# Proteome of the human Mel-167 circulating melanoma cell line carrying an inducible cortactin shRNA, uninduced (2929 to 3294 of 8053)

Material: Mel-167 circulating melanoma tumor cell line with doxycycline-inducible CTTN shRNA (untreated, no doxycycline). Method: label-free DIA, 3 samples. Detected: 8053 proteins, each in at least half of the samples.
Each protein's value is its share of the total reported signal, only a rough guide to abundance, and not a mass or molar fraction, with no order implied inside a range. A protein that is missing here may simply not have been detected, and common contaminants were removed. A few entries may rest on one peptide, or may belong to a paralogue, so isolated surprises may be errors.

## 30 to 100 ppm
• AAGAB (Alpha- and gamma-adaptin-binding protein p34)
• AAK1 (AP2-associated protein kinase 1)
• AAMDC (Mth938 domain-containing protein)
• ABCF3 (ATP-binding cassette sub-family F member 3)
• ABHD12 (Lysophosphatidylserine lipase ABHD12)
• ABHD6 (Monoacylglycerol lipase ABHD6)
• ACAD10 (Acyl-CoA dehydrogenase family member 10)
• ACBD5 (Acyl-CoA-binding domain-containing protein 5)
• ACTN2 (Alpha-actinin-2)
• ADK (Adenosine kinase)
• AFG2A (ATPase family gene 2 protein homolog A)
• AFG2B (ATPase family gene 2 protein homolog B)
• AGL (Glycogen debranching enzyme)
• ALAD (Delta-aminolevulinic acid dehydratase)
• ANAPC4 (Anaphase-promoting complex subunit 4)
• ANKMY2 (Ankyrin repeat and MYND domain-containing protein 2)
• ANKRD44 (Serine/threonine-protein phosphatase 6 regulatory ankyrin repeat subunit B)
• ANKRD52 (Serine/threonine-protein phosphatase 6 regulatory ankyrin repeat subunit C)
• ANKS1A (Ankyrin repeat and SAM domain-containing protein 1A)
• ANXA7 (Annexin A7)
• APOE (Apolipoprotein E)
• ARID1B (AT-rich interactive domain-containing protein 1B)
• ARID2 (AT-rich interactive domain-containing protein 2)
• ARMT1 (Damage-control phosphatase ARMT1)
• ASCC3 (Activating signal cointegrator 1 complex subunit 3)
• ASMTL (Probable bifunctional dTTP/UTP pyrophosphatase/methyltransferase protein)
• ATOX1 (Copper transport protein ATOX1)
• ATP5MK (ATP synthase F(0) complex subunit k, mitochondrial)
• AUP1 (Lipid droplet-regulating VLDL assembly factor AUP1)
• BCAT1 (Branched-chain-amino-acid aminotransferase, cytosolic)
• BICRAL (BRD4-interacting chromatin-remodeling complex-associated protein-like)
• BRAT1 (Integrator complex assembly factor BRAT1)
• BRD4 (Bromodomain-containing protein 4)
• BSCL2 (Seipin)
• BTD (Biotinidase)
• CALM1/CALM2/CALM3 (Calmodulin-1)
• CASP8 (Caspase-8)
• CAV1 (Caveolin-1)
• CCNH (Cyclin-H)
• CDC26 (Anaphase-promoting complex subunit CDC26)
• CDC42BPA (Serine/threonine-protein kinase MRCK alpha)
• CDH2 (Cadherin-2)
• CDK5RAP2 (CDK5 regulatory subunit-associated protein 2)
• CDK5RAP3 (CDK5 regulatory subunit-associated protein 3)
• CDK8 (Cyclin-dependent kinase 8)
• CEP41 (Centrosomal protein of 41 kDa)
• CHL1 (Neural cell adhesion molecule L1-like protein)
• CHST14 (Carbohydrate sulfotransferase 14)
• CKAP2 (Cytoskeleton-associated protein 2)
• CNBP (CCHC-type zinc finger nucleic acid binding protein)
• CNOT3 (CCR4-NOT transcription complex subunit 3)
• CNOT7 (CCR4-NOT transcription complex subunit 7)
• COG8 (Conserved oligomeric Golgi complex subunit 8)
• COQ7 (NADPH-dependent 3-demethoxyubiquinone 3-hydroxylase, mitochondrial)
• CPSF4 (Cleavage and polyadenylation specificity factor subunit 4)
• CRAT (Carnitine O-acetyltransferase)
• CREB1 (Cyclic AMP-responsive element-binding protein 1)
• CRNKL1 (Crooked neck-like protein 1)
• CRTAP (Cartilage-associated protein)
• CTDSPL2 (CTD small phosphatase-like protein 2)
• CTNNBL1 (Beta-catenin-like protein 1)
• CUX1 (Homeobox protein cut-like 1)
• CYP7B1 (Cytochrome P450 7B1)
• DCAF6 (DDB1- and CUL4-associated factor 6)
• DDX55 (ATP-dependent RNA helicase DDX55)
• DHCR24 (Delta(24)-sterol reductase)
• DHX29 (ATP-dependent RNA helicase DHX29)
• DHX8 (ATP-dependent RNA helicase DHX8)
• DMXL1 (DmX-like protein 1)
• DNAJC16 (DnaJ homolog subfamily C member 16)
• DNAJC9 (DnaJ homolog subfamily C member 9)
• DOHH (Deoxyhypusine hydroxylase)
• DPCD (Protein DPCD)
• DPF2 (Zinc finger protein ubi-d4)
• DUS3L (tRNA-dihydrouridine(47) synthase [NAD(P)(+)]-like)
• DYNC1I2 (Cytoplasmic dynein 1 intermediate chain 2)
• DYRK1A (Dual specificity tyrosine-phosphorylation-regulated kinase 1A)
• EEF2K (Eukaryotic elongation factor 2 kinase)
• EIPR1 (EARP and GARP complex-interacting protein 1)
• EMC8 (ER membrane protein complex subunit 8)
• EML3 (Echinoderm microtubule-associated protein-like 3)
• EPDR1 (Mammalian ependymin-related protein 1)
• EPHX1 (Epoxide hydrolase 1)
• ERBB3 (Receptor tyrosine-protein kinase erbB-3)
• ERCC3 (General transcription and DNA repair factor IIH helicase/translocase subunit XPB)
• ETFDH (Electron transfer flavoprotein-ubiquinone oxidoreductase, mitochondrial)
• EYA3 (Protein phosphatase EYA3)
• FAHD2A (Oxaloacetate tautomerase FAHD2A, mitochondrial)
• FAM234A (Protein FAM234A)
• FASTKD1 (FAST kinase domain-containing protein 1, mitochondrial)
• FBXO38 (F-box only protein 38)
• FKBP15 (FK506-binding protein 15)
• FMC1 (Protein FMC1 homolog)
• FNTA (Protein farnesyltransferase/geranylgeranyltransferase type-1 subunit alpha)
• FOXK1 (Forkhead box protein K1)
• FTH1 (Ferritin heavy chain)
• FYN/YES1/SRC (Tyrosine-protein kinase Fyn)
• FYTTD1 (UAP56-interacting factor)
• GAA (Lysosomal alpha-glucosidase)
• GCC2 (GRIP and coiled-coil domain-containing protein 2)
• GEMIN5 (Gem-associated protein 5)
• GEMIN6 (Gem-associated protein 6)
• GFM2 (Ribosome-releasing factor 2, mitochondrial)
• GGA2 (ADP-ribosylation factor-binding protein GGA2)
• GPATCH11 (G patch domain-containing protein 11)
• GPKOW (G-patch domain and KOW motifs-containing protein)
• GPN1 (GPN-loop GTPase 1)
• GPR89A/GPR89B (Golgi pH regulator A)
• GRIPAP1 (GRIP1-associated protein 1)
• GTF2F1 (General transcription factor IIF subunit 1)
• GTF3C3 (General transcription factor 3C polypeptide 3)
• GULP1 (PTB domain-containing engulfment adapter protein 1)
• GYS2 (Glycogen [starch] synthase, liver)
• H1-0 (Histone H1.0)
• HACD2 (Very-long-chain (3R)-3-hydroxyacyl-CoA dehydratase 2)
• HDAC3 (Histone deacetylase 3)
• HDAC4 (Histone deacetylase 4)
• HDHD2 (Haloacid dehalogenase-like hydrolase domain-containing protein 2)
• HEBP2 (Heme-binding protein 2)
• HERC4 (Probable E3 ubiquitin-protein ligase HERC4)
• HIP1 (Huntingtin-interacting protein 1)
• HLA-B/HLA-H/HLA-E/… (HLA class I histocompatibility antigen, B alpha chain)
• HMCES (Abasic site processing protein HMCES)
• HMGCR (3-hydroxy-3-methylglutaryl-coenzyme A reductase)
• HRAS (GTPase HRas)
• HSPG2 (Basement membrane-specific heparan sulfate proteoglycan core protein)
• HTRA2 (Serine protease HTRA2, mitochondrial)
• IAH1 (Isoamyl acetate-hydrolyzing esterase 1 homolog)
• IGF2R (Cation-independent mannose-6-phosphate receptor)
• IGSF11 (Immunoglobulin superfamily member 11)
• IMPACT (Protein IMPACT)
• INF2 (Inverted formin-2)
• INO80E (INO80 complex subunit E)
• INTS10 (Integrator complex subunit 10)
• INTS7 (Integrator complex subunit 7)
• IQGAP3 (Ras GTPase-activating-like protein IQGAP3)
• IRF2BPL (Probable E3 ubiquitin-protein ligase IRF2BPL)
• ITGA2 (Integrin alpha-2)
• ITM2C (Integral membrane protein 2C)
• ITPR2 (Inositol 1,4,5-trisphosphate-gated calcium channel ITPR2)
• ITPR3 (Inositol 1,4,5-trisphosphate-gated calcium channel ITPR3)
• KANK1 (KN motif and ankyrin repeat domain-containing protein 1)
• KHDRBS3/KHDRBS1 (KH domain-containing, RNA-binding, signal transduction-associated protein 3)
• KIAA2013 (Uncharacterized protein KIAA2013)
• KIF11 (Kinesin-like protein KIF11)
• KIF13B (Kinesin-like protein KIF13B)
• KIF22 (Kinesin-like protein KIF22)
• KIT (Mast/stem cell growth factor receptor Kit)
• LARS2 (Leucine--tRNA ligase, mitochondrial)
• LCLAT1 (Lysocardiolipin acyltransferase 1)
• LCP1/PLS3 (Plastin-2)
• LIMA1 (LIM domain and actin-binding protein 1)
• LIPA (Lysosomal acid lipase/cholesteryl ester hydrolase)
• LMO7 (LIM domain only protein 7)
• LPCAT1 (Lysophosphatidylcholine acyltransferase 1)
• LPCAT2 (Lysophosphatidylcholine acyltransferase 2)
• LRRFIP2 (Leucine-rich repeat flightless-interacting protein 2)
• LSG1 (Large subunit GTPase 1 homolog)
• LSM14A (Protein LSM14 homolog A)
• MACROH2A2 (Core histone macro-H2A.2)
• MADD (MAP kinase-activating death domain protein)
• MAPK8/MAPK9 (Mitogen-activated protein kinase 8)
• MAVS (Mitochondrial antiviral-signaling protein)
• MBD2 (Methyl-CpG-binding domain protein 2)
• MCRIP1 (Mapk-regulated corepressor-interacting protein 1)
• MCU (Calcium uniporter protein, mitochondrial)
• MED12 (Mediator of RNA polymerase II transcription subunit 12)
• MED20 (Mediator of RNA polymerase II transcription subunit 20)
• MED23 (Mediator of RNA polymerase II transcription subunit 23)
• MEF2C (Myocyte-specific enhancer factor 2C)
• MELTF (Melanotransferrin)
• MEPCE (7SK snRNA methylphosphate capping enzyme)
• METTL3 (N(6)-adenosine-methyltransferase catalytic subunit METTL3)
• MFN2 (Mitofusin-2)
• MFSD1 (Lysosomal dipeptide transporter MFSD1)
• MGST2 (Microsomal glutathione S-transferase 2)
• MICALL1 (MICAL-like protein 1)
• MINPP1 (Multiple inositol polyphosphate phosphatase 1)
• MORF4L2 (Mortality factor 4-like protein 2)
• MPHOSPH10 (U3 small nucleolar ribonucleoprotein protein MPP10)
• MRPL37 (Large ribosomal subunit protein mL37)
• MRPS11 (Small ribosomal subunit protein uS11m)
• MRPS30 (Large ribosomal subunit protein mL65)
• MSTO1 (Protein misato homolog 1)
• MT-ND4 (NADH-ubiquinone oxidoreductase chain 4)
• MTHFR (Methylenetetrahydrofolate reductase (NADPH))
• MTMR2 (Phosphatidylinositol-3,5-bisphosphate 3-phosphatase MTMR2)
• MTX3 (Metaxin-3)
• MVP (Major vault protein)
• MYLK (Myosin light chain kinase, smooth muscle)
• MYO5B/MYO5A (Unconventional myosin-Vb)
• MYO6 (Unconventional myosin-VI)
• NCALD (Neurocalcin-delta)
• NCEH1 (Neutral cholesterol ester hydrolase 1)
• NCOR1 (Nuclear receptor corepressor 1)
• NCS1 (Neuronal calcium sensor 1)
• NDUFS4 (NADH dehydrogenase [ubiquinone] iron-sulfur protein 4, mitochondrial)
• NDUFS8 (NADH dehydrogenase [ubiquinone] iron-sulfur protein 8, mitochondrial)
• NECAP1 (Adaptin ear-binding coat-associated protein 1)
• NFIB/NFIC/NFIA/… (Nuclear factor 1 B-type)
• NHLRC2 (NHL repeat-containing protein 2)
• NIT1 (Deaminated glutathione amidase)
• NOA1 (Nitric oxide-associated protein 1)
• NOC4L (Nucleolar complex protein 4 homolog)
• NOL11 (Nucleolar protein 11)
• NOL12 (Nucleolar protein 12)
• NOP14 (Nucleolar protein 14)
• NOP16 (Nucleolar protein 16)
• NOSIP (Nitric oxide synthase-interacting protein)
• NRP2 (Neuropilin-2)
• NUDT5 (ADP-sugar pyrophosphatase)
• OCIAD1 (OCIA domain-containing protein 1)
• OSBPL11 (Oxysterol-binding protein-related protein 11)
• OTUD7B (OTU domain-containing protein 7B)
• P3H4 (Endoplasmic reticulum protein SC65)
• PAG1 (Phosphoprotein associated with glycosphingolipid-enriched microdomains 1)
• PAK4 (Serine/threonine-protein kinase PAK 4)
• PARD3 (Partitioning defective 3 homolog)
• PASK (PAS domain-containing serine/threonine-protein kinase)
• PAXIP1 (PAX-interacting protein 1)
• PCGF2 (Polycomb group RING finger protein 2)
• PCYOX1L (Prenylcysteine oxidase 1-like)
• PDF (Peptide deformylase, mitochondrial)
• PDP1 ([Pyruvate dehydrogenase [acetyl-transferring]]-phosphatase 1, mitochondrial)
• PEAK1 (Inactive tyrosine-protein kinase PEAK1)
• PFKFB2/PFKFB3/PFKFB4 (6-phosphofructo-2-kinase/fructose-2,6-bisphosphatase 2)
• PHF3 (PHD finger protein 3)
• PHLPP1 (PH domain leucine-rich repeat-containing protein phosphatase 1)
• PHRF1 (PHD and RING finger domain-containing protein 1)
• PI4KB (Phosphatidylinositol 4-kinase beta)
• PLEKHB2 (Pleckstrin homology domain-containing family B member 2)
• PLRG1 (Pleiotropic regulator 1)
• PLXNB2 (Plexin-B2)
• PNO1 (RNA-binding protein PNO1)
• POLA1 (DNA polymerase alpha catalytic subunit)
• POLB (DNA polymerase beta)
• POLR1D (DNA-directed RNA polymerases I and III subunit RPAC2)
• POLR2M (DNA-directed RNA polymerase II subunit GRINL1A)
• POLR3B (DNA-directed RNA polymerase III subunit RPC2)
• POLR3C (DNA-directed RNA polymerase III subunit RPC3)
• POLRMT (DNA-directed RNA polymerase, mitochondrial)
• POP1 (Ribonucleases P/MRP protein subunit POP1)
• POP5 (Ribonuclease P/MRP protein subunit POP5)
• POTEE/POTEKP (POTE ankyrin domain family member E)
• PPAN (Suppressor of SWI4 1 homolog)
• PPFIA1 (Liprin-alpha-1)
• PPIG (Peptidyl-prolyl cis-trans isomerase G)
• PPM1F (Protein phosphatase 1F)
• PPP1R10 (Serine/threonine-protein phosphatase 1 regulatory subunit 10)
• PPP1R9B (Neurabin-2)
• PQBP1 (Polyglutamine-binding protein 1)
• PRKAA1 (5'-AMP-activated protein kinase catalytic subunit alpha-1)
• PRKACB (cAMP-dependent protein kinase catalytic subunit beta)
• PRKAG1/PRKAG2 (5'-AMP-activated protein kinase subunit gamma-1)
• PSMG1 (Proteasome assembly chaperone 1)
• PSPC1 (Paraspeckle component 1)
• PUS7 (Pseudouridylate synthase 7 homolog)
• RAB9A/RAB9B (Ras-related protein Rab-9A)
• RABEP1 (Rab GTPase-binding effector protein 1)
• RAP1A (Ras-related protein Rap-1A)
• RAP1GAP (Rap1 GTPase-activating protein 1)
• RBM4 (RNA-binding protein 4)
• RIDA (2-iminobutanoate/2-iminopropanoate deaminase)
• RIF1 (Telomere-associated protein RIF1)
• RING1/RNF2 (E3 ubiquitin-protein ligase RING1)
• RIOK2 (Serine/threonine-protein kinase RIO2)
• RLF (Zinc finger protein Rlf)
• RNF113A (E3 ubiquitin-protein ligase RNF113A)
• RNF123 (E3 ubiquitin-protein ligase RNF123)
• RNF2 (E3 ubiquitin-protein ligase RING2)
• RPLP1 (Large ribosomal subunit protein P1)
• RPRD1A (Regulation of nuclear pre-mRNA domain-containing protein 1A)
• RPS19BP1 (Active regulator of SIRT1)
• RPTOR (Regulatory-associated protein of mTOR)
• RWDD4 (RWD domain-containing protein 4)
• SAMD4B (Protein Smaug homolog 2)
• SAP130 (Histone deacetylase complex subunit SAP130)
• SAR1B (Small COPII coat GTPase SAR1B)
• SCRN3 (Secernin-3)
• SDC3 (Syndecan-3)
• SELENOO (Protein adenylyltransferase SelO, mitochondrial)
• SF3B5 (Splicing factor 3B subunit 5)
• SFSWAP (Splicing factor, suppressor of white-apricot homolog)
• SGF29 (SAGA-associated factor 29)
• SGTB (Small glutamine-rich tetratricopeptide repeat-containing protein beta)
• SH2B1 (SH2B adapter protein 1)
• SH3GLB2 (Endophilin-B2)
• SH3PXD2B (SH3 and PX domain-containing protein 2B)
• SIL1 (Nucleotide exchange factor SIL1)
• SLC4A2 (Anion exchange protein 2)
• SLK (STE20-like serine/threonine-protein kinase)
• SLMAP (Sarcolemmal membrane-associated protein)
• SLX9 (Ribosome biogenesis protein SLX9 homolog)
• SMAP2 (Stromal membrane-associated protein 2)
• SMC6 (Structural maintenance of chromosomes protein 6)
• SMNDC1 (Survival of motor neuron-related-splicing factor 30)
• SMURF1 (E3 ubiquitin-protein ligase SMURF1)
• SP100 (Nuclear autoantigen Sp-100)
• SPTLC2 (Serine palmitoyltransferase 2)
• SRA1 (Steroid receptor RNA activator 1)
• SRSF3 (Serine/arginine-rich splicing factor 3)
• SS18L1 (Calcium-responsive transactivator)
• SSH1 (Protein phosphatase Slingshot homolog 1)
• SSR1 (Translocon-associated protein subunit alpha)
• STAM (Signal transducing adapter molecule 1)
• STAMBP (STAM-binding protein)
• STING1 (Stimulator of interferon genes protein)
• STK24 (Serine/threonine-protein kinase 24)
• STK38/STK38L (Serine/threonine-protein kinase 38)
• STX6 (Syntaxin-6)
• STXBP3 (Syntaxin-binding protein 3)
• SUCLG1 (Succinate--CoA ligase [ADP/GDP-forming] subunit alpha, mitochondrial)
• SUDS3 (Sin3 histone deacetylase corepressor complex component SDS3)
• SUGP1 (SURP and G-patch domain-containing protein 1)
• SVIP (Small VCP/p97-interacting protein)
• SYNGR2 (Synaptogyrin-2)
• TBC1D10A (TBC1 domain family member 10A)
• TFB1M (Dimethyladenosine transferase 1, mitochondrial)
• TGOLN2 (Trans-Golgi network integral membrane protein 2)
• TIGAR (Fructose-2,6-bisphosphatase TIGAR)
• TIMM23 (Mitochondrial import inner membrane translocase subunit Tim23)
• TIMM9 (Mitochondrial import inner membrane translocase subunit Tim9)
• TMED8 (Protein TMED8)
• TMEM120A (Transmembrane protein 120A)
• TMEM30A (Cell cycle control protein 50A)
• TMOD3 (Tropomodulin-3)
• TNS2/TNS3/TNS1 (Tensin-2)
• TP53RK (EKC/KEOPS complex subunit TP53RK)
• TRAPPC13 (Trafficking protein particle complex subunit 13)
• TRAPPC2L (Trafficking protein particle complex subunit 2-like protein)
• TRAPPC8 (Trafficking protein particle complex subunit 8)
• TRMT1L (tRNA (guanine(27)-N(2))-dimethyltransferase)
• TRMT2A (tRNA (uracil-5-)-methyltransferase homolog A)
• TSPAN31 (Tetraspanin-31)
• TST (Thiosulfate sulfurtransferase)
• TTC38 (Tetratricopeptide repeat protein 38)
• TTK (Dual specificity protein kinase TTK)
• TUBGCP4 (Gamma-tubulin complex component 4)
• UBE2A (Ubiquitin-conjugating enzyme E2 A)
• UBE2C (Ubiquitin-conjugating enzyme E2 C)
• UBQLN1 (Ubiquilin-1)
• UCK1 (Uridine-cytidine kinase 1)
• UEVLD (Ubiquitin-conjugating enzyme E2 variant 3)
• UHRF1 (E3 ubiquitin-protein ligase UHRF1)
• UQCR10 (Cytochrome b-c1 complex subunit 9)
• USE1 (Vesicle transport protein USE1)
• USP39 (Ubiquitin carboxyl-terminal hydrolase 39)
• UTP20 (Small subunit processome component 20 homolog)
• VIRMA (Protein virilizer homolog)
• VPS18 (Vacuolar protein sorting-associated protein 18 homolog)
• VPS25 (Vacuolar protein-sorting-associated protein 25)
• VPS72 (Vacuolar protein sorting-associated protein 72 homolog)
• VRK1 (Serine/threonine-protein kinase VRK1)
• VTI1B (Vesicle transport through interaction with t-SNAREs homolog 1B)
• WDFY1 (WD repeat and FYVE domain-containing protein 1)
• WDR74 (WD repeat-containing protein 74)
• WNK1 (Serine/threonine-protein kinase WNK1)
• WRNIP1 (ATPase WRNIP1)
• XPO4 (Exportin-4)
• XXYLT1 (Xyloside xylosyltransferase 1)
• YAP1 (Transcriptional coactivator YAP1)
• YIF1B (Protein YIF1B)
• ZC3HC1 (Zinc finger C3HC-type protein 1)
• ZDHHC13/ZDHHC17 (Palmitoyltransferase ZDHHC13)
• ZNF768 (Zinc finger protein 768)
• ZNF787 (Zinc finger protein 787)